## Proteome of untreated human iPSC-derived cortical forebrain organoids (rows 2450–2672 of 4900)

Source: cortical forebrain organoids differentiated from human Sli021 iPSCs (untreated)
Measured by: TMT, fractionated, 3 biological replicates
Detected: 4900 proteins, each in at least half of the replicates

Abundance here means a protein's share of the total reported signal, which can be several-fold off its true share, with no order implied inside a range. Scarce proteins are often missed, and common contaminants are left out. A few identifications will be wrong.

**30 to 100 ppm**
Symbol	Description
AAK1	AP2-associated protein kinase 1
AARSD1	Alanyl-tRNA editing protein Aarsd1
ABI1	Abl interactor 1
ACAA1	3-ketoacyl-CoA thiolase, peroxisomal
ACSL6	Long-chain-fatty-acid--CoA ligase 6
ACYP2	Acylphosphatase-2
AGPAT1	1-acyl-sn-glycerol-3-phosphate acyltransferase alpha
AIDA	Axin interactor, dorsalization-associated protein
ALS2	Alsin
ARFGAP2	ADP-ribosylation factor GTPase-activating protein 2
ARFGAP3	ADP-ribosylation factor GTPase-activating protein 3
ARHGEF11	Rho guanine nucleotide exchange factor 11
ARMC1	Armadillo repeat-containing protein 1
ARMC6	Armadillo repeat-containing protein 6
ARMCX2	Armadillo repeat-containing X-linked protein 2
ARPIN	Arpin
ASCC3	Activating signal cointegrator 1 complex subunit 3
ATCAY	Caytaxin
ATP2B2	Plasma membrane calcium-transporting ATPase 2
ATP5MF	ATP synthase F(0) complex subunit f, mitochondrial
ATP6V1F	V-type proton ATPase subunit F
ATP6V1G2	V-type proton ATPase subunit G 2
B2M	Beta-2-microglobulin
BRD3	Bromodomain-containing protein 3
C11orf68	UPF0696 protein C11orf68
CALB2	Calretinin
CALD1	Caldesmon
CAMK2G	Calcium/calmodulin-dependent protein kinase type II subunit gamma
CBFB	Core-binding factor subunit beta
CBR4	3-oxoacyl-[acyl-carrier-protein] reductase
CCDC168	Leucine-rich repeat transmembrane protein CCDC168
CCDC90B	Coiled-coil domain-containing protein 90B, mitochondrial
CCDC91	Coiled-coil domain-containing protein 91
CCDC93	Coiled-coil domain-containing protein 93
CDKN2AIP	CDKN2A-interacting protein
CELF2	CUGBP Elav-like family member 2
CLCN3	H(+)/Cl(-) exchange transporter 3
CLINT1	Clathrin interactor 1
CLPTM1L	Lipid scramblase CLPTM1L
CLSTN3	Calsyntenin-3
CLUH	Clustered mitochondria protein homolog
COMMD9	COMM domain-containing protein 9
CPLX2	Complexin-2
CPSF1	Cleavage and polyadenylation specificity factor subunit 1
CRABP2	Cellular retinoic acid-binding protein 2
CRYZL1	Quinone oxidoreductase-like protein 1
CSTF3	Cleavage stimulation factor subunit 3
CTH	Cystathionine gamma-lyase
CYB5A	Cytochrome b5
DAGLB	Diacylglycerol lipase-beta
DDX41	Probable ATP-dependent RNA helicase DDX41
DDX47	Probable ATP-dependent RNA helicase DDX47
DHPS	Deoxyhypusine synthase
DHTKD1	2-oxoadipate dehydrogenase complex component E1
DMTN	Dematin
DNAJC13	DnaJ homolog subfamily C member 13
DTNA	Dystrobrevin alpha
DUT	Deoxyuridine 5'-triphosphate nucleotidohydrolase, mitochondrial
ECHDC1	Ethylmalonyl-CoA decarboxylase
EFNB1	Ephrin-B1
EFNB3	Ephrin-B3
EHBP1	EH domain-binding protein 1
EIF2B5	Translation initiation factor eIF2B subunit epsilon
EIPR1	EARP and GARP complex-interacting protein 1
EMC3	ER membrane protein complex subunit 3
ENGASE	Cytosolic endo-beta-N-acetylglucosaminidase
EPHA3	Ephrin type-A receptor 3
EPS8	Epidermal growth factor receptor kinase substrate 8
ERI3	ERI1 exoribonuclease 3
FAM120A	Constitutive coactivator of PPAR-gamma-like protein 1
FBLL1	RNA 2'-O-methyltransferase FBLL1
FBXW9	F-box/WD repeat-containing protein 9
FUT8	Alpha-(1,6)-fucosyltransferase
GALE	UDP-glucose 4-epimerase
GBF1	Golgi-specific brefeldin A-resistance guanine nucleotide exchange factor 1
GGT7	Glutathione hydrolase 7
GHITM	Growth hormone-inducible transmembrane protein
GK	Glycerol kinase
GNAI3	Guanine nucleotide-binding protein G(i) subunit alpha-3
GNPAT	Dihydroxyacetone phosphate acyltransferase
GOLGA4	Golgin subfamily A member 4
GPM6B	Neuronal membrane glycoprotein M6-b
H6PD	GDH/6PGL endoplasmic bifunctional protein
HEXIM1	Protein HEXIM1
HIP1R	Huntingtin-interacting protein 1-related protein
HRAS	GTPase HRas
HSPBP1	Hsp70-binding protein 1
IDE	Insulin-degrading enzyme
INPP4A	Inositol polyphosphate-4-phosphatase type I A
INPPL1	Phosphatidylinositol 3,4,5-trisphosphate 5-phosphatase 2
ISCU	Iron-sulfur cluster assembly enzyme ISCU
ITGA7	Integrin alpha-7
ITGB5	Integrin beta-5
IWS1	Protein IWS1 homolog
JAKMIP1	Janus kinase and microtubule-interacting protein 1
JAM2	Junctional adhesion molecule B
KIAA0513	Uncharacterized protein KIAA0513
KIFAP3	Kinesin-associated protein 3
KYAT3	Kynurenine--oxoglutarate transaminase 3
LFNG	Beta-1,3-N-acetylglucosaminyltransferase lunatic fringe
LGALSL	Galectin-related protein
LPCAT1	Lysophosphatidylcholine acyltransferase 1
LRIG1	Leucine-rich repeats and immunoglobulin-like domains protein 1
LSM14A	Protein LSM14 homolog A
MCM2	DNA replication licensing factor MCM2
MCM5	DNA replication licensing factor MCM5
MEAK7	MTOR-associated protein MEAK7
MICAL3	[F-actin]-monooxygenase MICAL3
MICALL1	MICAL-like protein 1
MRPS22	Small ribosomal subunit protein mS22
MRPS23	Small ribosomal subunit protein mS23
MTAP	S-methyl-5'-thioadenosine phosphorylase
MTMR1	Phosphatidylinositol-3-phosphate phosphatase MTMR1
MTR	Methionine synthase
MTREX	Exosome RNA helicase MTR4
NCSTN	Nicastrin
NDRG1	Protein NDRG1
NDUFB6	NADH dehydrogenase [ubiquinone] 1 beta subcomplex subunit 6
NECAB2	N-terminal EF-hand calcium-binding protein 2
NGEF	Ephexin-1
NIBAN2	Protein Niban 2
NIPBL	Nipped-B-like protein
NOL3	Nucleolar protein 3
NUDT1	Oxidized purine nucleoside triphosphate hydrolase
NUP160	Nuclear pore complex protein Nup160
NUP214	Nuclear pore complex protein Nup214
NUP35	Nucleoporin NUP35
NUP43	Nucleoporin Nup43
NUP54	Nucleoporin p54
P0DOX8	Immunoglobulin lambda-1 light chain
PALS2	Protein PALS2
PAPOLA	Poly(A) polymerase alpha
PBRM1	Protein polybromo-1
PCIF1	mRNA (2'-O-methyladenosine-N(6)-)-methyltransferase
PCYOX1L	Prenylcysteine oxidase 1-like
PDCD11	Protein RRP5 homolog
PDE6D	Retinal rod rhodopsin-sensitive cGMP 3',5'-cyclic phosphodiesterase subunit delta
PDPK1	3-phosphoinositide-dependent protein kinase 1
PES1	Pescadillo homolog
PHYH	Phytanoyl-CoA dioxygenase, peroxisomal
PIN4	Peptidyl-prolyl cis-trans isomerase NIMA-interacting 4
PITPNC1	Cytoplasmic phosphatidylinositol transfer protein 1
PLCB3	1-phosphatidylinositol 4,5-bisphosphate phosphodiesterase beta-3
PLXNA4	Plexin-A4
PLXNB1	Plexin-B1
PML	Protein PML
PNKP	Bifunctional polynucleotide phosphatase/kinase
PRKACB	cAMP-dependent protein kinase catalytic subunit beta
PRKAG1	5'-AMP-activated protein kinase subunit gamma-1
PRKAR1A	cAMP-dependent protein kinase type I-alpha regulatory subunit
PRR36	Proline-rich protein 36
PRRC2A	Protein PRRC2A
PRRC2C	Protein PRRC2C
PTGES2	Prostaglandin E synthase 2
PTPN1	Tyrosine-protein phosphatase non-receptor type 1
QRICH1	Transcriptional regulator QRICH1
RAB12	Ras-related protein Rab-12
RAB4A	Ras-related protein Rab-4A
RAB5A	Ras-related protein Rab-5A
RAB9A	Ras-related protein Rab-9A
RABGEF1	Rab5 GDP/GTP exchange factor
RANBP3	Ran-binding protein 3
RBM10	RNA-binding protein 10
RBPJ	Recombining binding protein suppressor of hairless
RELA	Transcription factor p65
RELN	Reelin
RHOC	Rho-related GTP-binding protein RhoC
RMDN1	Regulator of microtubule dynamics protein 1
RPL36A	Large ribosomal subunit protein eL42
RRM2B	Ribonucleoside-diphosphate reductase subunit M2 B
RRP1B	Ribosomal RNA processing protein 1 homolog B
RTL8A	Retrotransposon Gag-like protein 8A
RUFY1	RUN and FYVE domain-containing protein 1
SAMHD1	Deoxynucleoside triphosphate triphosphohydrolase SAMHD1
SCOC	Short coiled-coil protein
SCYL2	SCY1-like protein 2
SDF4	45 kDa calcium-binding protein
SELENOF	Selenoprotein F
SESTD1	SEC14 domain and spectrin repeat-containing protein 1
SF3B5	Splicing factor 3B subunit 5
SFXN5	Sideroflexin-5
SHROOM2	Protein Shroom2
SIRPA	Tyrosine-protein phosphatase non-receptor type substrate 1
SLC25A46	Mitochondrial outer membrane protein SLC25A46
SLC32A1	Vesicular inhibitory amino acid transporter
SLC7A5	Large neutral amino acids transporter small subunit 1
SLTM	SAFB-like transcription modulator
SMAD2	Mothers against decapentaplegic homolog 2
SNAP29	Synaptosomal-associated protein 29
SORBS1	Sorbin and SH3 domain-containing protein 1
STAM2	Signal transducing adapter molecule 2
STAU2	Double-stranded RNA-binding protein Staufen homolog 2
STK39	STE20/SPS1-related proline-alanine-rich protein kinase
STMN3	Stathmin-3
STRIP1	Striatin-interacting protein 1
STRN3	Striatin-3
SUMF2	Inactive C-alpha-formylglycine-generating enzyme 2
SUMO2	Small ubiquitin-related modifier 2
THOC1	THO complex subunit 1
TIAL1	Nucleolysin TIAR
TIMM8A	Mitochondrial import inner membrane translocase subunit Tim8 A
TMCC1	Transmembrane and coiled-coil domains protein 1
TMEM120A	Transmembrane protein 120A
TMEM126A	Transmembrane protein 126A
TMEM205	Transmembrane protein 205
TMEM33	Transmembrane protein 33
TMOD3	Tropomodulin-3
TMT1A	Thiol S-methyltransferase TMT1A
TNIK	TRAF2 and NCK-interacting protein kinase
TOMM34	Mitochondrial import receptor subunit TOM34
TRIR	Telomerase RNA component interacting RNase
TSPYL1	Testis-specific Y-encoded-like protein 1
TTYH1	Protein tweety homolog 1
UBE2Z	Ubiquitin-conjugating enzyme E2 Z
VIRMA	Protein virilizer homolog
VPS25	Vacuolar protein-sorting-associated protein 25
VPS51	Vacuolar protein sorting-associated protein 51 homolog
WASF2	Actin-binding protein WASF2
WFS1	Wolframin
WTAP	Pre-mRNA-splicing regulator WTAP
ZC3H14	Zinc finger CCCH domain-containing protein 14
ZMYND8	MYND-type zinc finger-containing chromatin reader ZMYND8
ZRANB2	Zinc finger Ran-binding domain-containing protein 2